Drosophila melanogaster Nucleolar protein 6 (Mat89Ba)

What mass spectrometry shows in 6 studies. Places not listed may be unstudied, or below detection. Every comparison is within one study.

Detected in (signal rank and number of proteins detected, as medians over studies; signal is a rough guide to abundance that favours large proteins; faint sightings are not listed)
* S2R+ cells [no. 1900 of 4200 (1 study)]
* prepupa [no. 2900 of 6900 (1 study)]
* larva [no. 3500 of 5000 (1 study)]

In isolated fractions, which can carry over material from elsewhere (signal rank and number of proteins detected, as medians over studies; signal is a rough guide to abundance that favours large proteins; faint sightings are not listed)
* Kc167 cells, nucleus [no. 620 of 3600 (1 study)]
* embryo, nucleus [no. 1000 of 3600 (1 study)]

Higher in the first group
* P. entomophila infection (16 h) vs uninfected [dissected guts of adult female Drosophila melanogaster]: 1.5-fold (n=5)

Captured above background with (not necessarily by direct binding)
* UV crosslinked vs non-crosslinked [oligo-dT polyA+ RNA pull-downs from Drosophila S2 cells]: 4.3-fold (n=3)
* formaldehyde crosslinked vs non-crosslinked [oligo-dT polyA+ RNA pull-downs from Drosophila S2 cells]: 11-fold (n=3)